ABC transporter, multidrug resistance associated protein___(1 of 13) 3.6.3.44 - Xenobiotic-transporting ATPase / Steroid-transporting ATPase (MRP2) in Chlamydomonas reinhardtii

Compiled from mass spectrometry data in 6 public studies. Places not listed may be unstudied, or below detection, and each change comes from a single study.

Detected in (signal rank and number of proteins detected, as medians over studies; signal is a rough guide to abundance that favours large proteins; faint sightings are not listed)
cultured cells; rank 1400 of 2800 (5 studies, 1200 to 1700)

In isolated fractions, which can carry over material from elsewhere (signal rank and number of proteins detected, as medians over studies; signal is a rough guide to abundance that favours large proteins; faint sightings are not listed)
cultured cells, thylakoid membranes; rank 380 of 1300 (1 study)

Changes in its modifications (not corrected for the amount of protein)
S701 phosphorylation (Cre17.g734612.t1.1): Chlamydomonas reinhardtii cells grown photoautotrophically in TP medium (strains CC-124, CC-125 and CC-4375 IFT46::YFP); high light for 24 h vs normal light: 1.5x lower (n=12)